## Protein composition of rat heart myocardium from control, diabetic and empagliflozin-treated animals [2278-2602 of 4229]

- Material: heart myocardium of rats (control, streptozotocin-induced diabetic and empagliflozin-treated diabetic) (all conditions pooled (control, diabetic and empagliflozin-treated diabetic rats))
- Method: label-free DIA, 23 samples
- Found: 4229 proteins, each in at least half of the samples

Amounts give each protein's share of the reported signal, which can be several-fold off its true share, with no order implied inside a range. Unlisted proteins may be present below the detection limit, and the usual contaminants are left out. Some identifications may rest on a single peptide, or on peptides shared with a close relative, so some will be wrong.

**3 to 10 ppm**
{"gene": "A0A0G2JTG4", "description": ""}
{"gene": "A0A0G2JX36", "description": ""}
{"gene": "A0A0G2JY98", "description": ""}
{"gene": "A0A0G2K5D2", "description": ""}
{"gene": "AABR07021955.1", "description": "Delta(14)-sterol reductase LBR"}
{"gene": "AABR07065814.2", "description": "Ig-like domain-containing protein"}
{"gene": "Abcd3", "description": "ATP-binding cassette sub-family D member 3"}
{"gene": "Acad11", "description": "Acyl-CoA dehydrogenase family member 11"}
{"gene": "Acly", "description": "ATP-citrate synthase"}
{"gene": "Acss2", "description": "Propionate--CoA ligase"}
{"gene": "Actl6a", "description": "Actin-like protein 6A"}
{"gene": "Add1", "description": "Alpha-adducin"}
{"gene": "Adi1", "description": "Acireductone dioxygenase"}
{"gene": "Agfg1", "description": "Arf-GAP domain and FG repeat-containing protein 1"}
{"gene": "Aimp2", "description": "Aminoacyl tRNA synthase complex-interacting multifunctional protein 2"}
{"gene": "Alpl", "description": "Alkaline phosphatase, tissue-nonspecific isozyme"}
{"gene": "Alyref", "description": "Aly/REF export factor"}
{"gene": "Amacr", "description": "Alpha-methylacyl-CoA racemase"}
{"gene": "Amfr", "description": "E3 ubiquitin-protein ligase AMFR"}
{"gene": "Anks1a", "description": "Ankyrin repeat and sterile alpha motif domain containing 1A"}
{"gene": "Ap1g1", "description": "AP-1 complex subunit gamma"}
{"gene": "Ap1m1", "description": "AP-1 complex subunit mu-1"}
{"gene": "Apex1", "description": "DNA repair nuclease/redox regulator APEX1"}
{"gene": "Arl2", "description": "ADP-ribosylation factor-like protein 2"}
{"gene": "Arpp19", "description": "cAMP-regulated phosphoprotein 19"}
{"gene": "Asb2", "description": "Ankyrin repeat and SOCS box protein 2"}
{"gene": "Asl", "description": "Argininosuccinate lyase"}
{"gene": "Atpaf1", "description": "ATP synthase mitochondrial F1 complex assembly factor 1"}
{"gene": "Azgp1", "description": "Zinc-alpha-2-glycoprotein"}
{"gene": "B0BN65", "description": ""}
{"gene": "B2GV62", "description": ""}
{"gene": "B2RYT7", "description": ""}
{"gene": "Bche", "description": "Carboxylic ester hydrolase"}
{"gene": "Brox", "description": "BRO1 domain-containing protein BROX"}
{"gene": "Btf3", "description": "Transcription factor BTF3"}
{"gene": "Bzw1", "description": "eIF5-mimic protein 2"}
{"gene": "C1qtnf9", "description": "Adiponectin f1"}
{"gene": "C8b", "description": "Complement component C8 beta chain"}
{"gene": "Ca4", "description": "Carbonic anhydrase 4"}
{"gene": "Camk1", "description": "Calcium/calmodulin-dependent protein kinase type 1"}
{"gene": "Camk2a", "description": "Calcium/calmodulin-dependent protein kinase type II subunit alpha"}
{"gene": "Carnmt1", "description": "Carnosine N-methyltransferase"}
{"gene": "Ccs", "description": "Copper chaperone for superoxide dismutase"}
{"gene": "Cd151", "description": "CD151 antigen"}
{"gene": "Cd163", "description": "Scavenger receptor cysteine-rich type 1 protein M130"}
{"gene": "Cd34", "description": "CD34 antigen isoform 2"}
{"gene": "Cds2", "description": "Phosphatidate cytidylyltransferase 2"}
{"gene": "Chchd5", "description": "Coiled-coil-helix-coiled-coil-helix domain containing 5"}
{"gene": "Chchd6", "description": "MICOS complex subunit Mic25"}
{"gene": "Clasp1", "description": "Cytoplasmic linker associated protein 1"}
{"gene": "Clic2", "description": "Chloride intracellular channel protein 2"}
{"gene": "Clip1", "description": "CAP-GLY domain containing linker protein 1"}
{"gene": "Cma1", "description": "Chymase"}
{"gene": "Col14a1", "description": "Collagen alpha-1(XIV) chain"}
{"gene": "Commd9", "description": "COMM domain containing 9"}
{"gene": "Coq2", "description": "4-hydroxybenzoate polyprenyltransferase, mitochondrial"}
{"gene": "Cox15", "description": "Cytochrome c oxidase assembly homolog COX15"}
{"gene": "Cpb2", "description": "Carboxypeptidase B2"}
{"gene": "Cpox", "description": "Oxygen-dependent coproporphyrinogen-III oxidase, mitochondrial"}
{"gene": "Csde1", "description": "Cold shock domain-containing protein E1"}
{"gene": "Csnk1a1", "description": "Casein kinase I isoform alpha"}
{"gene": "Csnk1d", "description": "Casein kinase I isoform delta"}
{"gene": "Ctbp2", "description": "C-terminal-binding protein 2"}
{"gene": "Cul3", "description": "Cullin-3"}
{"gene": "Cul4a", "description": "Cullin-4A"}
{"gene": "Cyp27a1", "description": "Sterol 26-hydroxylase, mitochondrial"}
{"gene": "D3ZTR1", "description": ""}
{"gene": "D3ZUU6", "description": ""}
{"gene": "D3ZWW5", "description": ""}
{"gene": "Dazap1", "description": "DAZ-associated protein 1"}
{"gene": "Dcps", "description": "m7GpppX diphosphatase"}
{"gene": "Dcun1d2", "description": "DCN1-like protein"}
{"gene": "Ddrgk1", "description": "DDRGK domain-containing protein 1"}
{"gene": "Dera", "description": "deoxyribose-phosphate aldolase"}
{"gene": "Dhx15", "description": "RNA helicase"}
{"gene": "Dnm1", "description": "Dynamin-1"}
{"gene": "Echdc3", "description": "Enoyl-CoA hydratase domain-containing protein 3, mitochondrial"}
{"gene": "Ecsit", "description": "Evolutionarily conserved signaling intermediate in Toll pathway, mitochondrial"}
{"gene": "Ednra", "description": "Endothelin-1 receptor"}
{"gene": "Eif2ak2", "description": "Interferon-induced, double-stranded RNA-activated protein kinase"}
{"gene": "Elp3", "description": "Elongator complex protein 3"}
{"gene": "Emc2", "description": "ER membrane protein complex subunit 2"}
{"gene": "Eml1", "description": "EMAP like 1"}
{"gene": "Eno2", "description": "Gamma-enolase"}
{"gene": "Erap1", "description": "Endoplasmic reticulum aminopeptidase 1"}
{"gene": "Ergic1", "description": "Endoplasmic reticulum-Golgi intermediate compartment protein"}
{"gene": "Erh", "description": "Enhancer of rudimentary homolog"}
{"gene": "Ero1a", "description": "ERO1-like protein alpha"}
{"gene": "Etfrf1", "description": "Electron transfer flavoprotein regulatory factor 1"}
{"gene": "Fads3", "description": "Fatty acid desaturase 3"}
{"gene": "Fars2", "description": "Phenylalanine--tRNA ligase, mitochondrial"}
{"gene": "Farsa", "description": "Phenylalanine--tRNA ligase alpha subunit"}
{"gene": "Fbxo6", "description": "F-box only protein 6"}
{"gene": "Fbxw5", "description": "F-box/WD repeat-containing protein 5"}
{"gene": "Fkbp8", "description": "Peptidyl-prolyl cis-trans isomerase FKBP8"}
{"gene": "Folr2", "description": "Folate receptor beta"}
{"gene": "Fsd2", "description": "Fibronectin type III and SPRY domain containing 2"}
{"gene": "Fxr1", "description": "RNA-binding protein FXR1"}
{"gene": "G3V9J1", "description": ""}
{"gene": "Gclc", "description": "Glutamate--cysteine ligase catalytic subunit"}
{"gene": "Gclm", "description": "Glutamate--cysteine ligase regulatory subunit"}
{"gene": "Gcn1", "description": "Stalled ribosome sensor GCN1"}
{"gene": "Gdpd1", "description": "Lysophospholipase D GDPD1"}
{"gene": "Gfer", "description": "FAD-linked sulfhydryl oxidase ALR"}
{"gene": "Gga1", "description": "Golgi associated, gamma adaptin ear containing, ARF binding protein 1"}
{"gene": "Glb1", "description": "Beta-galactosidase"}
{"gene": "Gls", "description": "Glutaminase kidney isoform, mitochondrial"}
{"gene": "Glul", "description": "Glutamine synthetase"}
{"gene": "Gnai3", "description": "Guanine nucleotide-binding protein G(i) subunit alpha-3"}
{"gene": "Gorasp2", "description": "Golgi reassembly stacking protein 2"}
{"gene": "Gosr2", "description": "Golgi SNAP receptor complex member 2"}
{"gene": "Gphn", "description": "Gephyrin"}
{"gene": "Gpld1", "description": "Phosphatidylinositol-glycan-specific phospholipase D"}
{"gene": "Gss", "description": "Glutathione synthetase"}
{"gene": "Gtpbp1", "description": "GTP-binding protein 1"}
{"gene": "Hdgf", "description": "Hepatoma-derived growth factor"}
{"gene": "Hdlbp", "description": "Vigilin"}
{"gene": "Hebp1", "description": "Heme-binding protein 1"}
{"gene": "Higd2a", "description": "HIG1 hypoxia inducible domain family, member 2A"}
{"gene": "Hint3", "description": "Adenosine 5'-monophosphoramidase HINT3"}
{"gene": "Hip1r", "description": "Huntingtin-interacting protein 1-related protein"}
{"gene": "Hnrnpr", "description": "Heterogeneous nuclear ribonucleoprotein Q"}
{"gene": "Hsd17b12", "description": "Very-long-chain 3-oxoacyl-CoA reductase"}
{"gene": "Hsdl1", "description": "Inactive hydroxysteroid dehydrogenase-like protein 1"}
{"gene": "Hsph1", "description": "Heat shock protein 105 kDa"}
{"gene": "Huwe1", "description": "HECT, UBA and WWE domain containing E3 ubiquitin protein ligase 1"}
{"gene": "Ilvbl", "description": "2-hydroxyacyl-CoA lyase 2"}
{"gene": "Impdh2", "description": "Inosine-5'-monophosphate dehydrogenase 2"}
{"gene": "Inpp5a", "description": "Inositol polyphosphate-5-phosphatase A"}
{"gene": "Isg15", "description": "Ubiquitin-like protein ISG15"}
{"gene": "Ist1", "description": "IST1 homolog"}
{"gene": "Itga6", "description": "Integrin subunit alpha 6"}
{"gene": "Itgb1bp2", "description": "Integrin beta-1-binding protein 2"}
{"gene": "Kif1c", "description": "Kinesin family member 1C"}
{"gene": "Klc1", "description": "Kinesin light chain 1"}
{"gene": "Kpna6", "description": "Importin subunit alpha"}
{"gene": "Ktn1", "description": "Kinectin 1"}
{"gene": "Lamtor1", "description": "Ragulator complex protein LAMTOR1"}
{"gene": "Lancl2", "description": "LanC-like protein 2"}
{"gene": "Lbr", "description": "Delta(14)-sterol reductase LBR"}
{"gene": "Ldaf1", "description": "Lipid droplet assembly factor 1"}
{"gene": "Lgals3", "description": "Galectin-3"}
{"gene": "Lgals3bp", "description": "Galectin-3-binding protein"}
{"gene": "Limch1", "description": "LIM and calponin homology domains 1"}
{"gene": "Lin7c", "description": "Protein lin-7 homolog C"}
{"gene": "Lipe", "description": "Hormone-sensitive lipase"}
{"gene": "Lnpk", "description": "Endoplasmic reticulum junction formation protein lunapark"}
{"gene": "Lrrc4b", "description": "Leucine-rich repeat-containing protein 4B"}
{"gene": "M0R5X0", "description": ""}
{"gene": "Man2c1", "description": "Alpha-mannosidase 2C1"}
{"gene": "Map2k2", "description": "Dual specificity mitogen-activated protein kinase kinase 2"}
{"gene": "Map2k3", "description": "mitogen-activated protein kinase kinase"}
{"gene": "Mapk9", "description": "Mitogen-activated protein kinase 9"}
{"gene": "Mapkapk2", "description": "non-specific serine/threonine protein kinase"}
{"gene": "Mcat", "description": "Malonyl-CoA-acyl carrier protein transacylase"}
{"gene": "Mesd", "description": "LRP chaperone MESD"}
{"gene": "Metap1", "description": "Methionine aminopeptidase"}
{"gene": "Metap2", "description": "Methionine aminopeptidase 2"}
{"gene": "Micos10", "description": "MICOS complex subunit Mic10"}
{"gene": "Mif4gd", "description": "MIF4G domain-containing protein"}
{"gene": "Mlec", "description": "Malectin"}
{"gene": "Mob2", "description": "MOB kinase activator 2"}
{"gene": "Mri1", "description": "Methylthioribose-1-phosphate isomerase"}
{"gene": "Mrpl27", "description": "Mitochondrial ribosomal protein L27"}
{"gene": "Mrpl40", "description": "Large ribosomal subunit protein mL40"}
{"gene": "Mrps12", "description": "Small ribosomal subunit protein uS12m"}
{"gene": "Mrps15", "description": "Small ribosomal subunit protein uS15m"}
{"gene": "Mrps2", "description": "Mitochondrial ribosomal protein S2"}
{"gene": "Mrps21", "description": "Mitochondrial ribosomal protein S21"}
{"gene": "Mrps25", "description": "Small ribosomal subunit protein mS25"}
{"gene": "Mrps31", "description": "Small ribosomal subunit protein mS31"}
{"gene": "Mrps35", "description": "Mitochondrial ribosomal protein S35"}
{"gene": "Msrb2", "description": "Methionine-R-sulfoxide reductase B2, mitochondrial"}
{"gene": "Mtap", "description": "S-methyl-5'-thioadenosine phosphorylase"}
{"gene": "Mtor", "description": "Serine/threonine-protein kinase mTOR"}
{"gene": "Nae1", "description": "NEDD8-activating enzyme E1 regulatory subunit"}
{"gene": "Nagk", "description": "N-acetyl-D-glucosamine kinase"}
{"gene": "Nars2", "description": "asparagine--tRNA ligase"}
{"gene": "Ndufaf1", "description": "Complex I intermediate-associated protein 30, mitochondrial"}
{"gene": "Nenf", "description": "Neudesin"}
{"gene": "Nhlrc1", "description": "E3 ubiquitin-protein ligase NHLRC1"}
{"gene": "Nomo1", "description": "Nodal modulator 1"}
{"gene": "Nop56", "description": "Nucleolar protein 56"}
{"gene": "Npc2", "description": "NPC intracellular cholesterol transporter 2"}
{"gene": "Nrp1", "description": "Neuropilin-1"}
{"gene": "Nsf", "description": "Vesicle-fusing ATPase"}
{"gene": "Nt5c3b", "description": "7-methylguanosine phosphate-specific 5'-nucleotidase"}
{"gene": "Nt5dc3", "description": "5'-nucleotidase domain containing 3"}
{"gene": "Ntan1", "description": "N-terminal asparagine amidase"}
{"gene": "Ntpcr", "description": "Nucleoside-triphosphatase, cancer-related"}
{"gene": "Nudc", "description": "Nuclear migration protein nudC"}
{"gene": "Nudcd3", "description": "NudC domain-containing protein 3"}
{"gene": "Nudt9", "description": "ADP-ribose pyrophosphatase, mitochondrial"}
{"gene": "Oga", "description": "Protein O-GlcNAcase"}
{"gene": "Oma1", "description": "Metalloendopeptidase OMA1, mitochondrial"}
{"gene": "Otulin", "description": "ubiquitinyl hydrolase 1"}
{"gene": "Oxr1", "description": "Oxidation resistance protein 1"}
{"gene": "P01681", "description": "Ig kappa chain V region S211"}
{"gene": "Pabpn1", "description": "Polyadenylate-binding protein 2"}
{"gene": "Pafah1b3", "description": "Platelet-activating factor acetylhydrolase IB subunit alpha1"}
{"gene": "Paip1", "description": "Polyadenylate-binding protein-interacting protein 1"}
{"gene": "Pcbd2", "description": "Thioredoxin domain containing 15"}
{"gene": "Pcyox1l", "description": "Pcyox1l protein"}
{"gene": "Pdcd10", "description": "Programmed cell death protein 10"}
{"gene": "Pdcl3", "description": "Phosducin-like protein 3"}
{"gene": "Pde12", "description": "2',5'-phosphodiesterase 12"}
{"gene": "Pde3a", "description": "cGMP-inhibited 3',5'-cyclic phosphodiesterase 3A"}
{"gene": "Pex19", "description": "Peroxisomal biogenesis factor 19"}
{"gene": "Pf4", "description": "Platelet factor 4"}
{"gene": "Pfdn4", "description": "Prefoldin subunit 4"}
{"gene": "Pgm2", "description": "Phosphoglucomutase 2"}
{"gene": "Phldb1", "description": "Pleckstrin homology-like domain family B member 1"}
{"gene": "Phykpl", "description": "5-phosphohydroxy-L-lysine phospho-lyase"}
{"gene": "Pi4k2a", "description": "Phosphatidylinositol 4-kinase type 2-alpha"}
{"gene": "Picalm", "description": "Phosphatidylinositol-binding clathrin assembly protein"}
{"gene": "Pisd", "description": "Phosphatidylserine decarboxylase proenzyme, mitochondrial"}
{"gene": "Pkn1", "description": "Serine/threonine-protein kinase N1"}
{"gene": "Plcb3", "description": "1-phosphatidylinositol 4,5-bisphosphate phosphodiesterase beta-3"}
{"gene": "Plcb4", "description": "1-phosphatidylinositol 4,5-bisphosphate phosphodiesterase beta-4"}
{"gene": "Plcd3", "description": "Phosphoinositide phospholipase C"}
{"gene": "Plin5", "description": "Perilipin-5"}
{"gene": "Pltp", "description": "Phospholipid transfer protein"}
{"gene": "Ppfibp1", "description": "PPFIA binding protein 1"}
{"gene": "Ppp1r11", "description": "E3 ubiquitin-protein ligase PPP1R11"}
{"gene": "Ppp1r14c", "description": "Protein phosphatase 1 regulatory subunit 14C"}
{"gene": "Ppp1r2", "description": "Protein phosphatase inhibitor 2"}
{"gene": "Ppp1r3a", "description": "Protein phosphatase 1, regulatory subunit 3A"}
{"gene": "Ppp2r2d", "description": "Serine/threonine-protein phosphatase 2A 55 kDa regulatory subunit B delta isoform"}
{"gene": "Ppp6c", "description": "Serine/threonine-protein phosphatase 6 catalytic subunit"}
{"gene": "Preb", "description": "Guanine nucleotide-exchange factor SEC12"}
{"gene": "Prkab1", "description": "5'-AMP-activated protein kinase subunit beta-1"}
{"gene": "Prkab2", "description": "5'-AMP-activated protein kinase subunit beta-2"}
{"gene": "Prkar2b", "description": "cAMP-dependent protein kinase type II-beta regulatory subunit"}
{"gene": "Prune1", "description": "Exopolyphosphatase PRUNE1"}
{"gene": "Prxl2a", "description": "Peroxiredoxin-like 2A"}
{"gene": "Puf60", "description": "Poly(U)-binding-splicing factor PUF60"}
{"gene": "Pxn", "description": "Paxillin"}
{"gene": "Pym1", "description": "PYM homolog 1, exon junction complex associated factor"}
{"gene": "Q4G067", "description": ""}
{"gene": "Q5M890", "description": ""}
{"gene": "Q5U2Q3", "description": "Ester hydrolase C11orf54 homolog"}
{"gene": "Q62614", "description": "Na-Ca exchanger isoform NACA1"}
{"gene": "Q6AXW2", "description": ""}
{"gene": "Q6AY58", "description": ""}
{"gene": "Q6AY68", "description": ""}
{"gene": "Q6YDN8", "description": ""}
{"gene": "Rab11fip5", "description": "Rab11 family-interacting protein 5"}
{"gene": "Rab5b", "description": "small monomeric GTPase"}
{"gene": "Rab8a", "description": "small monomeric GTPase"}
{"gene": "Rabggtb", "description": "Geranylgeranyl transferase type-2 subunit beta"}
{"gene": "Recql", "description": "ATP-dependent DNA helicase Q1"}
{"gene": "Rheb", "description": "GTP-binding protein Rheb"}
{"gene": "Rilp", "description": "Rab interacting lysosomal protein"}
{"gene": "Rnf114", "description": "E3 ubiquitin-protein ligase RNF114"}
{"gene": "Rps6ka3", "description": "Ribosomal protein S6 kinase"}
{"gene": "Ruvbl2", "description": "RuvB-like helicase"}
{"gene": "S100a8", "description": "Protein S100-A8"}
{"gene": "Safb", "description": "Scaffold attachment factor B"}
{"gene": "Sars1", "description": "Serine--tRNA ligase, cytoplasmic"}
{"gene": "Scamp1", "description": "Secretory carrier-associated membrane protein 1"}
{"gene": "Scarb2", "description": "Lysosome membrane protein 2"}
{"gene": "Sdhaf3", "description": "Succinate dehydrogenase assembly factor 3, mitochondrial"}
{"gene": "Sec11a", "description": "Signal peptidase complex catalytic subunit SEC11A"}
{"gene": "Sec13", "description": "Protein SEC13 homolog"}
{"gene": "Sec23ip", "description": "SEC23-interacting protein"}
{"gene": "Selenop", "description": "Selenoprotein P"}
{"gene": "Sephs1", "description": "Selenide, water dikinase 1"}
{"gene": "Serhl2", "description": "Serine hydrolase-like 2"}
{"gene": "Sf3b1", "description": "Splicing factor 3B subunit 1"}
{"gene": "Sgta", "description": "Small glutamine-rich tetratricopeptide repeat-containing protein alpha"}
{"gene": "Slc25a21", "description": "Mitochondrial 2-oxodicarboxylate carrier"}
{"gene": "Slc29a1", "description": "Equilibrative nucleoside transporter 1"}
{"gene": "Smap1", "description": "Small ArfGAP 1"}
{"gene": "Smtn", "description": "Smoothelin"}
{"gene": "Smyd2", "description": "N-lysine methyltransferase SMYD2"}
{"gene": "Snf8", "description": "Vacuolar-sorting protein SNF8"}
{"gene": "Sntb2", "description": "Beta-2-syntrophin"}
{"gene": "Sparc", "description": "SPARC"}
{"gene": "Spryd7", "description": "SPRY domain-containing protein 7"}
{"gene": "Strn4", "description": "Striatin 4"}
{"gene": "Stt3b", "description": "Dolichyl-diphosphooligosaccharide--protein glycosyltransferase subunit STT3B"}
{"gene": "Stx4", "description": "Syntaxin-4"}
{"gene": "Sub1", "description": "Activated RNA polymerase II transcriptional coactivator p15"}
{"gene": "Tacc2", "description": "Transforming, acidic coiled-coil containing protein 2"}
{"gene": "Tapbp", "description": "TAP binding protein"}
{"gene": "Tars2", "description": "Threonine--tRNA ligase, mitochondrial"}
{"gene": "Tefm", "description": "Transcription elongation factor, mitochondrial"}
{"gene": "Timm10b", "description": "Mitochondrial import inner membrane translocase subunit Tim10 B"}
{"gene": "Tjp1", "description": "Tight junction protein ZO-1"}
{"gene": "Tkfc", "description": "Triokinase/FMN cyclase"}
{"gene": "Tmed2", "description": "Transmembrane emp24 domain-containing protein 2"}
{"gene": "Tmed7", "description": "Transmembrane emp24 domain-containing protein 7"}
{"gene": "Tmem43", "description": "Transmembrane protein 43"}
{"gene": "Tmem47", "description": "Transmembrane protein 47"}
{"gene": "Tnni1", "description": "Troponin I, slow skeletal muscle"}
{"gene": "Trappc1", "description": "Trafficking protein particle complex subunit 1"}
{"gene": "Trappc4", "description": "Trafficking protein particle complex subunit"}
{"gene": "Trim23", "description": "E3 ubiquitin-protein ligase TRIM23"}
{"gene": "Trim25", "description": "E3 ubiquitin/ISG15 ligase TRIM25"}
{"gene": "Trim28", "description": "Transcription intermediary factor 1-beta"}
{"gene": "Tsn", "description": "Translin"}
{"gene": "Tspan18", "description": "Tetraspanin"}
{"gene": "Tspan9", "description": "Tetraspanin-9"}
{"gene": "Ttc1", "description": "Tetratricopeptide repeat protein 1"}
{"gene": "Ttc39b", "description": "Tetratricopeptide repeat protein 39B"}
{"gene": "Txndc17", "description": "Thioredoxin domain-containing protein 17"}
{"gene": "Uap1", "description": "UDP-N-acetylglucosamine pyrophosphorylase 1"}
{"gene": "Uba6", "description": "Ubiquitin-like modifier-activating enzyme 6"}
{"gene": "Ubac1", "description": "Ubiquitin-associated domain-containing protein 1"}
{"gene": "Ubap2l", "description": "Atp8b2 protein"}
{"gene": "Ube2b", "description": "Ubiquitin-conjugating enzyme E2 B"}
{"gene": "Ube2r2", "description": "E2 ubiquitin-conjugating enzyme"}
{"gene": "Ubr4", "description": "E3 ubiquitin-protein ligase UBR4"}
{"gene": "Ubxn4", "description": "UBX domain-containing protein 4"}
{"gene": "Ubxn6", "description": "UBX domain protein 6"}
{"gene": "Unc119b", "description": "Malectin"}
{"gene": "Upf1", "description": "Regulator of nonsense transcripts 1"}
{"gene": "Vamp2", "description": "Vesicle-associated membrane protein 2"}
{"gene": "Vamp3", "description": "Vesicle-associated membrane protein 3"}
{"gene": "Vamp5", "description": "Vesicle-associated membrane protein 5"}
{"gene": "Vcan", "description": "Versican core protein"}
{"gene": "Vps26b", "description": "VPS26 retromer complex component B"}
{"gene": "Vps4b", "description": "vesicle-fusing ATPase"}
{"gene": "Washc5", "description": "WASH complex subunit 5"}
{"gene": "Wnk1", "description": "Serine/threonine-protein kinase WNK1"}